Palm (Paralemmin-1), Rattus norvegicus

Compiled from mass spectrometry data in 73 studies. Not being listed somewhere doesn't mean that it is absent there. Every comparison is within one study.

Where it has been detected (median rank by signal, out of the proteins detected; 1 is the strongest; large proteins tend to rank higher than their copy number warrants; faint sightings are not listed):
- medial prefrontal cortex: rank 230 of 4500 (1 study)
- nucleus accumbens: rank 310 of 5900 (2 studies, 220 to 390)
- trigeminal ganglion: rank 320 of 4800 (1 study)
- medial amygdala: rank 320 of 4500 (1 study)
- cortical neurons: rank 350 of 4700 (1 study)
- cerebellum molecular layer: rank 410 of 5100 (1 study)
- lateral septum: rank 380 of 3800 (1 study)
- hippocampus: rank 410 of 4200 (10 studies, middle half 400 to 480)
- cerebellar white matter: rank 480 of 4900 (1 study)
- cerebral cortex: rank 440 of 3900 (1 study)
- brain: rank 400 of 3200 (9 studies, middle half 340 to 840)
- neocortex: rank 420 of 3300 (1 study)
- visual cortex: rank 450 of 1900 (1 study)
- frontal cortex: rank 880 of 5800 (2 studies, 780 to 970)
- kidney tubules: rank 920 of 5900 (1 study)
- spinal cord: rank 920 of 5500 (4 studies, 550 to 2300)
- kidney: rank 910 of 4000 (6 studies, 640 to 3600)
- urine: rank 660 of 1900 (1 study)
- lung: rank 1100 of 5100 (3 studies, 960 to 1400)
- glomerulus: rank 1300 of 6200 (1 study)
- neurointermediate lobe of pituitary: rank 1400 of 7400 (2 studies, 1100 to 1800)
- spinal dorsal horn: rank 760 of 1700 (1 study)
- left atrium: rank 1400 of 5600 (1 study)
- right atrium: rank 1500 of 5700 (1 study)
- cultured neuronal cells: rank 1700 of 6300 (1 study)
- left ventricle: rank 2000 of 5400 (1 study)
- heart: rank 1800 of 4200 (9 studies, middle half 1000 to 2100)
- INS-1 832/13 cells: rank 1600 of 3200 (1 study)
- right ventricle: rank 2100 of 5300 (1 study)
- spleen: rank 1600 of 2600 (1 study)
- bone marrow mesenchymal stromal cells: rank 2800 of 7300 (1 study)
- oligodendrocyte precursor cells: rank 2000 of 3400 (1 study)
- skeletal muscle: rank 2100 of 3400 (1 study)
- heart left ventricle: rank 2200 of 3600 (2 studies, 2000 to 2500)
- cardiomyocytes: rank 2900 of 5500 (1 study)
- PC12 cells: rank 2500 of 3900 (1 study)
- primitive heart tube: rank 3500 of 7100 (1 study)
- heart primordium: rank 3600 of 7200 (1 study)
- atrial cardiomyocytes: rank 3000 of 4400 (1 study)
- INS-1 cells: rank 3300 of 5000 (1 study)
- INS-1E cells: rank 5200 of 10000 (1 study)
- NR8383 cells: rank 4000 of 6000 (1 study)

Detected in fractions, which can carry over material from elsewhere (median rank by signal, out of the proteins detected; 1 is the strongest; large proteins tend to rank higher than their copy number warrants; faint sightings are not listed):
- prefrontal cortex, non-synaptic mitochondria: rank 130 of 960 (1 study)
- prefrontal cortex, synaptosol: rank 160 of 850 (1 study)
- hippocampus, synaptosomes: rank 270 of 2100 (1 study)
- prefrontal cortex, synaptosomes: rank 260 of 1800 (1 study)
- striatum, membranes: rank 320 of 2400 (1 study)
- cultured neurons, membranes: rank 380 of 2300 (1 study)
- frontal cortex, synaptosomes: rank 660 of 6700 (1 study)
- hippocampus, synaptoneurosomes: rank 500 of 3800 (1 study)
- L6 myoblasts, membranes: rank 1100 of 6200 (1 study)
- INS-1E cells, nucleus: rank 1500 of 9300 (1 study)

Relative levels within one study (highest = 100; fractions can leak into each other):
- left atrium 100, right atrium 82, left ventricle 55, right ventricle 47
- brain 100, kidney 24, lung 13, heart 13, down to liver 2
- kidney 100, lung 54, skeletal muscle 26, testis 9
- fractions of INS-1E cells: nucleus 100, membranes 19, whole 12, cytoplasm 3

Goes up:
- Tbx18 transduction vs GFP transduction — neonatal rat ventricular myocytes in culture — 1.3x (n=5)

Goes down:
- angiotumoroid (tumor cells plus microvascular fragments) vs tumor cell spheroid — angiotumoroids of primary rat breast tumor cells co-cultured with adipose-derived microvascular fragments in low-attachment culture vs spheroids of primary rat breast tumor cells grown in low-attachment culture — 1.9x (n=4)
- 7-day myotubes vs undifferentiated myoblasts — membrane-enriched fraction of rat L6 myoblast cell line differentiated into myotubes — 1.4x (n=3)

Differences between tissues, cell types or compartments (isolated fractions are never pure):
- synaptic vesicle fraction vs synaptosome fraction — Rattus norvegicus brain — 2x lower (n=3)
- brain vs liver — Rattus norvegicus — quantified only in brain (n=3)
- defect callus with scaffold vs contralateral bone, diabetic rats, 21 days — femoral bone tissue of rats — 1.5x higher (n=4)
- cytoplasm vs total lysate — Rattus norvegicus INS-1E cells — 5.2x lower (n=3)
- nucleus vs total lysate — Rattus norvegicus INS-1E cells — 8x higher (n=3)
- kidney vs liver — Rattus norvegicus — quantified only in kidney (n=3)
- left atrium vs left ventricle — heart tissue of rats — 1.8x higher (n=3)
- liver vs brain — Rattus norvegicus — 62x lower (n=8, technical repeats)
- lung vs kidney — Rattus norvegicus — 2x lower (n=4)
- right atrium vs right ventricle — heart tissue of rats — 1.7x higher (n=3)
- leg muscle vs kidney — Rattus norvegicus — 3.5x lower (n=4)
- testis vs kidney — Rattus norvegicus — 11x lower (n=4)

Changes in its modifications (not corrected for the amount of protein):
- S122 phosphorylation (Q920Q0): hyperosmotic stress vs untreated — differentiated rat L6 myotubes — 3.3x lower (n=3)
- S124 phosphorylation (Q920Q0): hyperosmotic stress vs untreated — differentiated rat L6 myotubes — 3.3x lower (n=3)
- T141 phosphorylation (Q920Q0): DNP vs untreated — differentiated rat L6 myotubes — 2x lower (n=4)
- T141 phosphorylation (Q920Q0): hyperosmotic stress vs untreated — differentiated rat L6 myotubes — 2.1x lower (n=3)
- T145 phosphorylation (Q920Q0): DNP vs untreated — differentiated rat L6 myotubes — 1.9x lower (n=4)
- T145 phosphorylation (Q920Q0): hyperosmotic stress vs untreated — differentiated rat L6 myotubes — 1.9x lower (n=3)